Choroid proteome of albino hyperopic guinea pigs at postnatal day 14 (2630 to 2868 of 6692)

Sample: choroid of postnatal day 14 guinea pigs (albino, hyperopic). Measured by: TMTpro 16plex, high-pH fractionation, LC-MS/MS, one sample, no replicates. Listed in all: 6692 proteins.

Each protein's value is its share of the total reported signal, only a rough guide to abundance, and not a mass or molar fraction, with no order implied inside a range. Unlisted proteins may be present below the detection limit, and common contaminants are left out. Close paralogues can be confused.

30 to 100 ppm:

| gene | protein name |
| --- | --- |
| A0A286XLW8 | Ig-like domain-containing protein |
| AAK1 | Protein kinase domain-containing protein |
| ABHD10 | AB hydrolase-1 domain-containing protein |
| ACSL6 | AMP-binding domain-containing protein |
| ACYP1 | Acylphosphatase |
| ADAR | Uncharacterized protein |
| ADCY2 | Adenylate cyclase |
| ADID | Adiponectin D |
| AFAP1 | Uncharacterized protein |
| AGA | Uncharacterized protein |
| ALDH18A1 | Delta-1-pyrroline-5-carboxylate synthase |
| ALDH3A1 | Aldehyde dehydrogenase |
| ALG5 | Glyco_trans_2-like domain-containing protein |
| ANTXR1 | VWFA domain-containing protein |
| APOOL | MICOS complex subunit |
| ARFIP1 | AH domain-containing protein |
| ARL1 | Uncharacterized protein |
| Arl2 | Uncharacterized protein |
| ARSA | Sulfatase domain-containing protein |
| ATP1A2 | Sodium/potassium-transporting ATPase subunit alpha |
| ATXN2L | LsmAD domain-containing protein |
| BCL2L13 | Uncharacterized protein |
| Bola2b | BolA family member 2 |
| C11orf58 | SMAP domain-containing protein |
| C19orf66 | Shiftless antiviral inhibitor of ribosomal frameshifting |
| C6 | Uncharacterized protein |
| CCDC102A | Myosin_tail_1 domain-containing protein |
| CCDC91 | Uncharacterized protein |
| CCN2 | Uncharacterized protein |
| CD44 | Link domain-containing protein |
| CDKN1B | Uncharacterized protein |
| CFAP36 | ARL2_Bind_BART domain-containing protein |
| CHMP2B | Uncharacterized protein |
| Coch | Coagulation factor C |
| Commd7 | COMM domain-containing protein |
| COX7A2 | Uncharacterized protein |
| COX7A2L | Uncharacterized protein |
| CPSF2 | Cleavage and polyadenylation specificity factor subunit 2 |
| CPSF3 | Uncharacterized protein |
| CRMP1 | Amidohydro-rel domain-containing protein |
| Cryba4 | BetaA4-crystallin |
| Crygc | GammaC-crystallin |
| CTBS | Glyco_18 domain-containing protein |
| CTSH | Uncharacterized protein |
| CTTNBP2NL | CortBP2 domain-containing protein |
| CUL7 | Uncharacterized protein |
| CUTA | Uncharacterized protein |
| Diablo | Uncharacterized protein |
| DIP2A | DMAP-interaction domain-containing protein |
| DNASE2 | Uncharacterized protein |
| DOCK6 | Dedicator of cytokinesis 6 |
| DPF2 | Uncharacterized protein |
| DRAP1 | CBFD_NFYB_HMF domain-containing protein |
| DYNLRB1 | Dynein light chain roadblock |
| ECI2 | ACB domain-containing protein |
| EEF2K | Eukaryotic elongation factor 2 kinase |
| EFL1 | Tr-type G domain-containing protein |
| EIF2B3 | NTP_transferase domain-containing protein |
| EMC8 | MPN domain-containing protein |
| EOGT | Uncharacterized protein |
| ETHE1 | Lactamase_B domain-containing protein |
| EXOC6B | Exocyst complex component |
| FADS1 | Cytochrome b5 heme-binding domain-containing protein |
| FAM151B | Uncharacterized protein |
| FILIP1L | CortBP2 domain-containing protein |
| Fkbp2 | Peptidylprolyl isomerase |
| FLRT2 | Fibronectin type-III domain-containing protein |
| FMR1 | Uncharacterized protein |
| FNTA | Uncharacterized protein |
| GAA | P-type domain-containing protein |
| GLTP | GLTP domain-containing protein |
| GNAZ | Uncharacterized protein |
| GNGT1 | Guanine nucleotide-binding protein subunit gamma |
| GTF3C4 | Uncharacterized protein |
| H0W6R6 | Ig-like domain-containing protein |
| HCLS1 | SH3 domain-containing protein |
| HEBP2 | Uncharacterized protein |
| HNRNPA0 | Uncharacterized protein |
| HS1BP3 | PX domain-containing protein |
| Hsbp1 | Uncharacterized protein |
| HYI | Putative hydroxypyruvate isomerase |
| IFIH1 | Uncharacterized protein |
| IGF2BP2 | RRM domain-containing protein |
| IQSEC1 | SEC7 domain-containing protein |
| IRGQ | IRG-type G domain-containing protein |
| ISG15 | Uncharacterized protein |
| IST1 | Uncharacterized protein |
| Itgb3 | Integrin beta |
| ITPR2 | Uncharacterized protein |
| JAM2 | Junctional adhesion molecule 2 |
| KDELC2 | CAP10 domain-containing protein |
| KDR | Uncharacterized protein |
| KERA | LRRNT domain-containing protein |
| KIF1C | Kinesin motor domain-containing protein |
| KPNA3 | Importin subunit alpha |
| L3HYPDH | Uncharacterized protein |
| LMAN2L | L-type lectin-like domain-containing protein |
| LMF2 | Lipase maturation factor |
| LOC100721435 | Haptoglobin |
| LOC100723593 | Carbonyl reductase (NADPH) |
| LOC100726236 | Protein kinase domain-containing protein |
| LOC100732718 | Cytochrome b-c1 complex subunit 6 |
| LOC100735392 | Ig-like domain-containing protein |
| LOC100735918 | NADH dehydrogenase [ubiquinone] 1 subunit C2 |
| Lrrfip1 | Uncharacterized protein |
| LSM14A | Uncharacterized protein |
| LSM6 | Sm domain-containing protein |
| LTBP3 | Uncharacterized protein |
| Map1lc3b | Uncharacterized protein |
| Map2k2 | Protein kinase domain-containing protein |
| MAPRE2 | Uncharacterized protein |
| MAPRE3 | Uncharacterized protein |
| MARCKSL1 | MARCKS like 1 |
| MARK2 | Non-specific serine/threonine protein kinase |
| MCM2 | DNA helicase |
| MET | Uncharacterized protein |
| METTL26 | Uncharacterized protein |
| MFAP4 | Microfibril associated protein 4 |
| MFN2 | Dynamin-type G domain-containing protein |
| MICOS13 | MICOS complex subunit MIC13 |
| MOGS | Mannosyl-oligosaccharide glucosidase |
| MPP1 | Uncharacterized protein |
| MSI2 | RRM domain-containing protein |
| MTCH2 | Uncharacterized protein |
| MYADM | Uncharacterized protein |
| MYL9 | Uncharacterized protein |
| NAA25 | TPR_REGION domain-containing protein |
| NDUFA2 | NADH dehydrogenase [ubiquinone] 1 alpha subcomplex subunit 2 |
| NDUFB9 | Uncharacterized protein |
| Ndufs4 | Uncharacterized protein |
| NDUFS5 | Uncharacterized protein |
| NEBL | SH3 domain-containing protein |
| NECTIN2 | Uncharacterized protein |
| NMNAT1 | Nicotinamide-nucleotide adenylyltransferase |
| NMT1 | Glycylpeptide N-tetradecanoyltransferase |
| NPC1 | SSD domain-containing protein |
| NUDT3 | Nudix hydrolase domain-containing protein |
| NUP54 | Nucleoporin 54 |
| NXF1 | Uncharacterized protein |
| OCIAD1 | OCIA domain-containing protein |
| OCP1 | F-box protein OCP1 |
| ODR4 | Uncharacterized protein |
| OSBPL3 | Oxysterol-binding protein |
| PABPN1 | RRM domain-containing protein |
| PBRM1 | Uncharacterized protein |
| PCBP2 | Uncharacterized protein |
| PCDHGA6 | Uncharacterized protein |
| PFDN5 | Uncharacterized protein |
| PGM2L1 | Uncharacterized protein |
| PHLDB2 | PH domain-containing protein |
| PIN1 | Peptidyl-prolyl cis-trans isomerase |
| PKN1 | Uncharacterized protein |
| PLEKHA5 | Uncharacterized protein |
| PNPO | Uncharacterized protein |
| PON1 | Uncharacterized protein |
| PPP1CB | Serine/threonine-protein phosphatase |
| PRXL2A | Uncharacterized protein |
| PSME3 | Uncharacterized protein |
| PTBP3 | Uncharacterized protein |
| PTP4A1 | TYR_PHOSPHATASE_2 domain-containing protein |
| PTPRM | Protein tyrosine phosphatase, receptor type M |
| RAB21 | RAB21, member RAS oncogene family |
| RAB32 | RAB32, member RAS oncogene family |
| RAB3D | Uncharacterized protein |
| RAB8B | Uncharacterized protein |
| RALGAPA1 | Rap-GAP domain-containing protein |
| RASA1 | Uncharacterized protein |
| RASA3 | Uncharacterized protein |
| RBBP7 | WD_REPEATS_REGION domain-containing protein |
| RBPMS | RRM domain-containing protein |
| RCC1 | Uncharacterized protein |
| RFC1 | Replication factor C subunit 1 |
| RIPOR1 | PL48 domain-containing protein |
| RMDN3 | Uncharacterized protein |
| Rpe | Ribulose-phosphate 3-epimerase |
| Rpl37 | Ribosomal protein L37 |
| RSL1D1 | Uncharacterized protein |
| Rtn3 | Reticulon |
| RUFY2 | Uncharacterized protein |
| RUFY3 | RUN domain-containing protein |
| SCAMP1 | Secretory carrier-associated membrane protein |
| SCCPDH | Sacchrp_dh_NADP domain-containing protein |
| SEC11C | Signal peptidase complex catalytic subunit SEC11 |
| SEC23B | Protein transport protein SEC23 |
| SEC61B | Protein transport protein Sec61 subunit beta |
| Selenof | Sep15_SelM domain-containing protein |
| SELP | Uncharacterized protein |
| Sept3 | Septin-type G domain-containing protein |
| Slc4a2 | Anion exchange protein |
| SLC6A6 | Transporter |
| SLCO2A1 | Solute carrier organic anion transporter family member |
| SMCHD1 | SMC hinge domain-containing protein |
| SMNDC1 | Tudor domain-containing protein |
| Sp100 | Uncharacterized protein |
| SPAG7 | Sperm-associated antigen 7 |
| SPCS3 | Uncharacterized protein |
| SRL | Dynamin-type G domain-containing protein |
| STAT2 | Signal transducer and activator of transcription |
| Ston1 | Uncharacterized protein |
| TAOK1 | Protein kinase domain-containing protein |
| TAP1 | Uncharacterized protein |
| TBC1D17 | Rab-GAP TBC domain-containing protein |
| TERF2IP | Uncharacterized protein |
| THNSL2 | Uncharacterized protein |
| THSD4 | Thrombospondin type 1 domain containing 4 |
| THYN1 | EVE domain-containing protein |
| TIA1 | Uncharacterized protein |
| TLE3 | Uncharacterized protein |
| TMEM87A | Uncharacterized protein |
| TNNC2 | Uncharacterized protein |
| TOLLIP | CUE domain-containing protein |
| TPD52 | Uncharacterized protein |
| TRA2B | RRM domain-containing protein |
| TRAPPC5 | Trafficking protein particle complex subunit 5 |
| TRAPPC8 | Uncharacterized protein |
| TRAPPC9 | Uncharacterized protein |
| Trim16 | Uncharacterized protein |
| TUBA4A | Tubulin alpha chain |
| TUBGCP2 | Gamma-tubulin complex component |
| TXNIP | Arrestin_C domain-containing protein |
| UBA5 | ThiF domain-containing protein |
| UBE2D1 | UBIQUITIN_CONJUGAT_2 domain-containing protein |
| UBE2Z | UBIQUITIN_CONJUGAT_2 domain-containing protein |
| UBLCP1 | Uncharacterized protein |
| Ubxn7 | UBX domain-containing protein 7 |
| UCHL5 | Ubiquitin carboxyl-terminal hydrolase |
| VCPIP1 | OTU domain-containing protein |
| VPS26C | Uncharacterized protein |
| VPS36 | GLUE N-terminal domain-containing protein |
| VPS52 | Uncharacterized protein |
| VPS53 | Vps53_N domain-containing protein |
| VRK1 | Protein kinase domain-containing protein |
| Washc1 | WH2 domain-containing protein |
| WFS1 | Uncharacterized protein |
| YTHDF3 | YTH domain-containing protein |
| ZC2HC1A | Uncharacterized protein |
| ZC3H7A | Uncharacterized protein |
| ZC3H7B | Uncharacterized protein |
| ZNF706 | 4F5 domain-containing protein |